Title: VDAC3 (Non-selective voltage-gated ion channel VDAC3), Homo sapiens [Q9Y277] (entries 1 to 299 of 1196)

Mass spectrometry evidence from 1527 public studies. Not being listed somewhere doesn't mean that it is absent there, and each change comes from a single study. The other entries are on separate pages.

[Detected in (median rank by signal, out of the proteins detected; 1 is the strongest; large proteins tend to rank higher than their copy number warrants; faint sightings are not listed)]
dentate gyrus	no. 54 of 4900 (1 study)
temporal cortex	no. 65 of 4800 (2 studies, 53 to 77)
sperm	no. 50 of 2600 (9 studies, middle half 32 to 59)
OV231 cells	no. 110 of 7200 (1 study)
occipital artery	no. 91 of 4200 (1 study)
patient-derived tumoroids	no. 120 of 6600 (1 study)
D283 Med cells	no. 140 of 9600 (1 study)
NUGC-4 cells	no. 71 of 2300 (1 study)
glioma stem cells	no. 140 of 7000 (3 studies, 91 to 350)
OVCAR-3 cells	no. 150 of 7300 (3 studies, 83 to 320)
CD8+ T cell clones	no. 94 of 2800 (1 study)
Huh7 cells (Homo sapiens with MERS coronavirus)	no. 150 of 6900 (1 study)
A375R cells	no. 140 of 5600 (1 study)
proximal tubular epithelial cells	no. 140 of 6400 (1 study)
right atrial appendage	no. 120 of 3900 (1 study)
bile duct	no. 120 of 4600 (1 study)
RD cells	no. 160 of 7700 (2 studies)
MNT-1 cells	no. 150 of 5800 (2 studies, 83 to 210)
cardiac organoids	no. 140 of 5200 (2 studies, 110 to 180)
Flp-In T-REx 293 cells	no. 180 of 8300 (1 study)
neurons	no. 160 of 5800 (1 study)
hippocampal graft (Homo sapiens with Mus musculus)	no. 180 of 7600 (1 study)
Calu-3 cells	no. 180 of 7400 (2 studies, 140 to 230)
temporal artery	no. 140 of 4200 (1 study)
differentiated neurons	no. 120 of 3200 (1 study)
soleus muscle	no. 150 of 4700 (2 studies, 110 to 190)
double-positive cells	no. 170 of 5800 (1 study)
KG-1 cells	no. 180 of 6000 (1 study)
lung microvascular endothelial cells	no. 160 of 4600 (1 study)
interventricular septum	no. 170 of 5400 (1 study)
telencephalic organoids	no. 180 of 5900 (1 study)
H441 cells	no. 210 of 7600 (3 studies, 200 to 290)
TIG-3 cells	no. 200 of 6700 (1 study)
liver metastasis	no. 210 of 7000 (1 study)
N/TERT-1 keratinocytes	no. 210 of 6900 (1 study)
motor cortex	no. 140 of 3000 (1 study)
cerebellar cortex	no. 100 of 1500 (1 study)
Calu-3 cells (Homo sapiens with Severe acute respiratory syndrome coronavirus 2)	no. 220 of 7400 (4 studies, 120 to 870)
MEL202 R625G-DEG cells	no. 240 of 7900 (1 study)
prefrontal cortex	no. 190 of 5000 (2 studies, 160 to 220)
pheochromocytoma cells	no. 160 of 3600 (1 study)
substantia nigra	no. 160 of 3200 (4 studies, 120 to 400)
KBM-7 cells	no. 240 of 7500 (1 study)
iPSC-derived cardioids	no. 190 of 4600 (1 study)
temporal lobe	no. 180 of 3800 (1 study)
RH36 cells	no. 190 of 4300 (1 study)
iPSC-derived dopaminergic neurons	no. 270 of 8800 (1 study)
MUTZ-3 cells	no. 190 of 4200 (1 study)
293T cells (Homo sapiens with Severe acute respiratory syndrome coronavirus 2)	no. 260 of 7600 (1 study)
right ventricle myocardium	no. 160 of 2600 (1 study)
brain organoids (Homo sapiens with Oropouche virus)	no. 220 of 5200 (1 study)
muscle-tendon tissue	no. 170 of 3000 (1 study)
BT12 cells	no. 150 of 2400 (1 study)
left ventricle	no. 220 of 5000 (5 studies, 140 to 440)
HEK293 Flp-In cells	no. 280 of 8400 (1 study)
skeletal muscle	no. 140 of 2100 (17 studies, middle half 100 to 190)
brainstem	no. 200 of 4000 (1 study)
semen	no. 130 of 1800 (1 study)
differentiated neural progenitor cells	no. 250 of 5900 (1 study)
heart left ventricle	no. 180 of 3100 (5 studies, 170 to 310)
microglia	no. 280 of 7200 (1 study)
THP-1 cells (Homo sapiens with Semliki Forest virus)	no. 230 of 4900 (1 study)
intestinal organoid monolayers (Homo sapiens with microbial community)	no. 260 of 6300 (1 study)
mobilized peripheral blood CD34+ cells	no. 300 of 8300 (1 study)
CD4+CCR6+ T cells	no. 240 of 5000 (1 study)
LUHMES cells	no. 230 of 4700 (2 studies, 170 to 290)
left atrium	no. 250 of 5300 (1 study)
NB1 cells	no. 310 of 8300 (2 studies, 170 to 450)
iPSC-derived cardiomyocyte differentiation culture	no. 230 of 4400 (1 study)
nasal epithelium ALI culture (Homo sapiens with Severe acute respiratory syndrome coronavirus 2)	no. 220 of 4300 (1 study)
iPSC-derived microglia	no. 240 of 4800 (4 studies, 91 to 590)
Huh7 cells	no. 280 of 6900 (13 studies, middle half 210 to 700)
T-REx-293 cells	no. 290 of 7100 (2 studies, 220 to 360)
low-grade serous ovarian cancer cells	no. 200 of 3400 (1 study)
anterior lens capsule	no. 260 of 5500 (1 study)
nasal epithelium ALI culture	no. 230 of 4300 (1 study)
PEO1 cells	no. 280 of 6300 (1 study)
peripheral blood leukemia cells	no. 270 of 5600 (3 studies, 210 to 300)
A1847 cells	no. 240 of 4400 (1 study)
KM12SM cells	no. 300 of 6700 (1 study)
skeletal muscle fibers	no. 170 of 2200 (7 studies, 89 to 510)
DAOY cells	no. 290 of 5900 (2 studies, 140 to 440)
right atrium	no. 270 of 5200 (2 studies, 240 to 300)
occipital cortex	no. 230 of 3800 (1 study)
leukemic stem/progenitor cells	no. 330 of 7800 (1 study)
GP2d cells	no. 290 of 6200 (1 study)
KM12L4a cells	no. 280 of 5600 (1 study)
peripheral blood AML blasts	no. 280 of 5500 (1 study)
cerebral cortex	no. 280 of 5500 (5 studies, 160 to 360)
iPSC-derived endothelial cells	no. 320 of 6700 (1 study)
cultured cancer cells	no. 350 of 8300 (1 study)
cardiac microtissue	no. 220 of 3300 (1 study)
Huh7 cells (Homo sapiens with SARS coronavirus)	no. 320 of 6500 (1 study)
MOLM-13 cells	no. 280 of 4800 (4 studies, 39 to 870)
hTERT-BJ-5ta fibroblasts	no. 190 of 2300 (1 study)
bone marrow	no. 250 of 3800 (2 studies, 120 to 380)
neural stem cells	no. 370 of 8400 (2 studies, 310 to 420)
pericytes	no. 320 of 6500 (1 study)
iPSC-derived neurons	no. 330 of 6800 (6 studies, 40 to 590)
SEM cells	no. 360 of 8100 (1 study)
CHLA-266 cells	no. 210 of 2700 (1 study)
heart	no. 200 of 2400 (6 studies, 78 to 400)
iPSC-derived macrophages	no. 270 of 4500 (4 studies, 130 to 510)
germinal vesicle oocytes	no. 320 of 6000 (1 study)
CD4+ T cells	no. 290 of 5200 (4 studies, 140 to 440)
2-cell embryo	no. 320 of 6100 (1 study)
MV4-11 cells	no. 330 of 6300 (6 studies, 81 to 460)
parietal cortex	no. 250 of 3700 (1 study)
cerebellum	no. 250 of 3700 (5 studies, 200 to 520)
retina	no. 270 of 4100 (2 studies, 140 to 400)
thrombus	no. 140 of 1200 (1 study)
hippocampus	no. 270 of 4100 (3 studies, 220 to 330)
type 1 skeletal muscle fibers	no. 180 of 1900 (1 study)
EOL-1 cells	no. 320 of 5900 (1 study)
pluripotent stem cells	no. 320 of 5600 (1 study)
MKN45 cells	no. 210 of 2400 (1 study)
liver sinusoidal endothelial cells	no. 350 of 6800 (1 study)
pancreatic β-like cell spheroids	no. 210 of 2400 (1 study)
ME-1 cells	no. 320 of 5800 (1 study)
hepatic stellate cells	no. 340 of 6400 (1 study)
skin tumor	no. 250 of 3500 (2 studies, 220 to 280)
low-grade serous ovarian carcinoma cell lines	no. 320 of 5500 (1 study)
stem cell-derived cerebral organoids	no. 320 of 5600 (1 study)
blastocyst	no. 330 of 5800 (1 study)
KM12 cells	no. 320 of 5500 (2 studies, 290 to 360)
medulloblastoma	no. 380 of 7700 (2 studies, 280 to 480)
bone marrow reticulocytes	no. 180 of 1700 (1 study)
OCI-AML2 cells	no. 320 of 5200 (2 studies, 300 to 340)
LNCaP AI cells	no. 360 of 6700 (1 study)
astrocytes (Homo sapiens with Human immunodeficiency virus 1 with Severe acute respiratory syndrome coronavirus 2)	no. 330 of 5600 (1 study)
NIH:OVCAR-3 cells	no. 310 of 4900 (1 study)
JHOC-5 cells	no. 370 of 6900 (2 studies)
induced neurons	no. 340 of 5900 (5 studies, 160 to 1000)
Huh7 cells (Homo sapiens with Dengue virus)	no. 190 of 1800 (1 study)
UMRC-2 cells	no. 220 of 2400 (1 study)
blood platelets	no. 230 of 2600 (4 studies, 120 to 600)
astrocytes (Homo sapiens with Severe acute respiratory syndrome coronavirus 2)	no. 340 of 5600 (1 study)
ALL-SIL cells	no. 260 of 3300 (1 study)
RMG-1 cells	no. 230 of 2500 (1 study)
myocardium	no. 240 of 2800 (1 study)
peripheral blood leukocytes	no. 290 of 4100 (1 study)
DKFZ-BT66 cells	no. 350 of 5700 (1 study)
OCI-AML5 cells	no. 350 of 5900 (1 study)
left ventricle myocardium	no. 240 of 2700 (3 studies, 160 to 290)
Hs 578T cells	no. 350 of 5800 (1 study)
LGG275 astrocytoma cells	no. 340 of 5300 (1 study)
THP-1 macrophages (Homo sapiens with Vaccinia virus)	no. 400 of 7200 (1 study)
3D bone model	no. 270 of 3300 (1 study)
MEG-01 cells	no. 400 of 7300 (2 studies, 180 to 620)
jejunal enterocytes	no. 370 of 6200 (1 study)
pancreatic tumor epithelium	no. 270 of 3200 (1 study)
Mast97 cells	no. 450 of 8700 (1 study)
amniotic fluid cells	no. 250 of 2700 (1 study)
PSN1 cells	no. 460 of 8900 (1 study)
glioblastoma stem cells	no. 260 of 2900 (2 studies, 240 to 290)
SIG-M5 cells	no. 370 of 5800 (1 study)
platelets	no. 270 of 3100 (7 studies, 85 to 580)
PLB-985 cells	no. 380 of 5900 (1 study)
chronic lymphocytic leukemia cells	no. 300 of 3800 (3 studies, 200 to 600)
olfactory bulb	no. 280 of 3000 (2 studies, 230 to 320)
retinal pigment epithelium	no. 420 of 7100 (1 study)
iPSC-derived cardiomyocytes	no. 340 of 4600 (8 studies, middle half 230 to 520)
endometrium	no. 320 of 4000 (1 study)
monocytes (Homo sapiens with Zika virus)	no. 270 of 2800 (1 study)
thoracic aorta	no. 420 of 6800 (1 study)
HFE145 cells	no. 250 of 2400 (1 study)
VM-Cub-1 cells	no. 250 of 2400 (1 study)
BT-549 cells	no. 400 of 5900 (4 studies, 220 to 2500)
CD34+ bone marrow cells	no. 330 of 4100 (1 study)
metastatic pancreatic ductal adenocarcinoma tumor	no. 430 of 7000 (1 study)
KARPAS-45 cells	no. 300 of 3400 (1 study)
neural progenitor cells	no. 420 of 6500 (4 studies, 220 to 770)
acute myeloid leukemia cells	no. 340 of 4300 (1 study)
Kasumi-1 cells	no. 380 of 5200 (2 studies, 350 to 400)
prostate cancer organoids	no. 440 of 7100 (1 study)
fibroblasts (Homo sapiens with Human betaherpesvirus 5)	no. 440 of 6900 (1 study)
KCNR cells	no. 490 of 8700 (1 study)
LX-2 cells	no. 450 of 7300 (2 studies, 260 to 640)
Ewing sarcoma xenograft tumors (Homo sapiens with Mus musculus)	no. 400 of 5600 (1 study)
T47D cells	no. 350 of 4300 (8 studies, middle half 210 to 680)
diffuse intrinsic pontine glioma cells	no. 280 of 2600 (1 study)
KM12C cells	no. 450 of 6800 (1 study)
astrocytes	no. 340 of 4000 (3 studies, 270 to 790)
MAST109 cells	no. 520 of 8700 (1 study)
HL-60 cells	no. 370 of 4500 (6 studies, 170 to 3700)
medulloblastoma tumor	no. 500 of 8300 (1 study)
MIA PaCa-2 cells	no. 400 of 5100 (13 studies, middle half 290 to 520)
SKOV3-IP1 cells	no. 440 of 6300 (1 study)
OV81.2 cells	no. 470 of 7200 (1 study)
coronary artery endothelial cells	no. 380 of 4700 (3 studies, 80 to 920)
cortical organoids	no. 390 of 4800 (5 studies, 290 to 1600)
alveolar type 2 epithelial cells	no. 290 of 2600 (1 study)
CuFi-5 cells	no. 340 of 3700 (1 study)
iPSC-derived cardiac cells	no. 470 of 6800 (1 study)
limbal epithelial stem cells	no. 360 of 4100 (1 study)
Huh7 cells (Homo sapiens with Poliovirus)	no. 240 of 1800 (1 study)
olfactory mucosa	no. 330 of 3300 (1 study)
neuroepithelial stem cells	no. 330 of 3200 (1 study)
HSMM-C3 cells	no. 370 of 4100 (1 study)
type 2 skeletal muscle fibers	no. 250 of 1900 (1 study)
KG-1a cells	no. 440 of 6000 (1 study)
teratoma	no. 340 of 3400 (1 study)
293T cells	no. 430 of 5400 (2 studies, 270 to 590)
ovarian tumor	no. 500 of 7300 (3 studies, 470 to 970)
trophectoderm-like cells	no. 550 of 8600 (1 study)
gastric cancer cell lines	no. 510 of 7500 (1 study)
ML-2 cells	no. 450 of 5800 (1 study)
enteroids	no. 470 of 6300 (1 study)
kidney tubular epithelial cells	no. 570 of 9200 (1 study)
valve interstitial cells	no. 520 of 7600 (1 study)
iPSC-derived astrocytes	no. 500 of 6800 (4 studies, 120 to 890)
NT2 cells	no. 470 of 6100 (2 studies, 250 to 690)
appendix	no. 270 of 2000 (1 study)
breast cell lines	no. 300 of 2300 (1 study)
HSB-2 cells	no. 350 of 3300 (1 study)
organotypic epidermis	no. 510 of 6700 (1 study)
Huh7 cells (Homo sapiens with Zika virus)	no. 270 of 1800 (1 study)
pericytes (Homo sapiens with Human immunodeficiency virus 1 with Severe acute respiratory syndrome coronavirus 2)	no. 510 of 6500 (1 study)
A673 cells	no. 480 of 5900 (2 studies, 480 to 490)
oocytes	no. 280 of 1900 (1 study)
iPSC-derived podocytes	no. 370 of 3400 (1 study)
LS1034 cells	no. 570 of 7900 (1 study)
HEK293 cells	no. 470 of 5500 (52 studies, middle half 310 to 720)
VCaP cells	no. 510 of 6300 (2 studies, 500 to 520)
MCF10A cells	no. 430 of 4500 (10 studies, middle half 320 to 700)
HEK293A cells	no. 430 of 4400 (1 study)
ReN-derived astrocytes	no. 310 of 2300 (1 study)
vertebral bone marrow	no. 180 of 760 (1 study)
skeletal muscle myotubes	no. 380 of 3400 (2 studies, 300 to 460)
AML blasts	no. 490 of 5800 (2 studies, 280 to 710)
Ishikawa cells	no. 480 of 5400 (2 studies, 430 to 530)
RCC4 cells	no. 520 of 6300 (1 study)
hTERT RPE-1 cells	no. 550 of 7100 (3 studies, 240 to 1400)
HUVEC	no. 520 of 6300 (6 studies, 250 to 1300)
iPSC-derived neural cells	no. 600 of 8300 (1 study)
skin mast cells	no. 350 of 2900 (1 study)
MOLT-4 cells	no. 490 of 5600 (2 studies, 480 to 500)
IGROV1 cells	no. 480 of 5200 (1 study)
monocyte-derived macrophages	no. 440 of 4300 (9 studies, middle half 250 to 630)
THP-1 cells	no. 440 of 4400 (19 studies, middle half 310 to 770)
cardiac endothelial cells	no. 610 of 8400 (1 study)
iPSC-derived midbrain progenitor cells	no. 540 of 6700 (1 study)
prostate cancer cells	no. 450 of 4500 (4 studies, 290 to 900)
osteoblasts	no. 560 of 7100 (1 study)
SK-N-BE(2) cells	no. 540 of 6600 (2 studies, 430 to 660)
pericytes (Homo sapiens with Severe acute respiratory syndrome coronavirus 2)	no. 540 of 6500 (1 study)
uterosacral ligament	no. 200 of 870 (1 study)
K562 cells	no. 520 of 5900 (24 studies, middle half 340 to 1000)
granulosa cells	no. 430 of 4000 (4 studies, 400 to 1200)
jejunal enteroids	no. 560 of 6700 (1 study)
air-liquid interface bronchial epithelial cultures (Homo sapiens with Rhinovirus C)	no. 300 of 1900 (1 study)
SK-N-BE(2) cells (Homo sapiens with Human alphaherpesvirus 3)	no. 510 of 5600 (1 study)
peripheral blood mononuclear cells	no. 530 of 5900 (5 studies, 210 to 1000)
WM239A cells	no. 580 of 7200 (1 study)
SeAx cells	no. 400 of 3500 (1 study)
KGN cells	no. 440 of 4100 (3 studies, 390 to 750)
iPSC-derived astrocytes (Homo sapiens with JC polyomavirus)	no. 600 of 7600 (1 study)
liver endothelial cells	no. 640 of 8400 (1 study)
T cells	no. 430 of 3700 (7 studies, 280 to 830)
Mono-Mac-6 cells	no. 540 of 6000 (1 study)
pancreatic cancer cells	no. 550 of 6300 (3 studies, 320 to 1200)
brain endothelial cells	no. 650 of 8500 (1 study)
OVCAR-8 cells	no. 550 of 6000 (3 studies, 150 to 660)
HCC1937 cells	no. 450 of 4100 (1 study)
HEL92.1.7 cells	no. 540 of 5800 (1 study)
placenta barrier model	no. 590 of 7000 (1 study)
gingival fibroblasts (Homo sapiens with Human alphaherpesvirus 1)	no. 510 of 5200 (1 study)
SKM-1 cells	no. 550 of 6000 (1 study)
fibroblasts	no. 540 of 5700 (6 studies, 300 to 2100)
intrahepatic cholangiocarcinoma cell lines	no. 370 of 2700 (1 study)
C3A cells	no. 420 of 3400 (1 study)
MFM223 and MDA-MB-231 cells	no. 590 of 6900 (1 study)
LS180 cells	no. 740 of 11000 (1 study)
myospheres	no. 350 of 2500 (1 study)
OCI-AML3 cells	no. 470 of 4300 (3 studies, 450 to 570)
NCI-H1568 cells	no. 600 of 7200 (1 study)
THP-1 macrophages	no. 450 of 4000 (10 studies, middle half 350 to 540)
RS4;11 cells	no. 550 of 5800 (1 study)
SW1463 cells	no. 670 of 8600 (1 study)
HBLAK cells	no. 360 of 2400 (1 study)
UPMD2 cells	no. 410 of 3200 (1 study)
MOLT-16 cells	no. 420 of 3400 (1 study)
paraganglioma	no. 430 of 3500 (1 study)
HepG2 cells	no. 570 of 6000 (20 studies, middle half 290 to 810)
lung endothelial cells	no. 670 of 8500 (1 study)
HFF-1 cells (Homo sapiens with Human betaherpesvirus 5)	no. 520 of 5100 (1 study)
CD8+ CAR-T cells	no. 580 of 6400 (1 study)
SUM159PT cells	no. 550 of 5600 (6 studies, 410 to 2000)
LN-229 cells	no. 400 of 2900 (1 study)
SW1710 cells	no. 370 of 2500 (1 study)
BT-474 cells	no. 550 of 5600 (3 studies, 260 to 2200)
BPH1 cells	no. 300 of 1600 (1 study)
A549 cells	no. 590 of 6200 (31 studies, middle half 380 to 880)
brain	no. 490 of 4300 (6 studies, 150 to 1200)
LNCaP cells	no. 530 of 5000 (8 studies, middle half 300 to 610)
craniopharyngioma	no. 450 of 3600 (1 study)
RPMI-8226 cells	no. 590 of 6200 (2 studies, 380 to 800)
colorectal cancer organoids	no. 510 of 4600 (4 studies, 240 to 1400)
LOUCY cells	no. 450 of 3600 (1 study)